**rpsE Small ribosomal subunit protein uS5, Zymomonas mobilis**

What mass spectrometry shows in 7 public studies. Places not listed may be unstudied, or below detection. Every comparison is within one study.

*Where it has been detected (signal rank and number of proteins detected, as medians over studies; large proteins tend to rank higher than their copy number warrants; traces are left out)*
  cultured cells  no. 33 of 1500 (7 studies, 21 to 43)

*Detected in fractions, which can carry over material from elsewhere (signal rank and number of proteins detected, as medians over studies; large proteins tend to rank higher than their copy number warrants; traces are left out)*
  cultured cells, culture medium  no. 65 of 1200 (1 study)

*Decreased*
  cellobiose-adapted growth vs glucose growth, in cell pellets of Zymomonas mobilis ZM4 expressing Caulobacter crescentus glycosyl hydrolase GH3: 1.7-fold (n=3)
  cellobiose-adapted growth vs glucose growth, in extracellular fraction (culture supernatant) of Zymomonas mobilis ZM4 expressing Caulobacter crescentus glycosyl hydrolase GH3: 1.7-fold (n=3)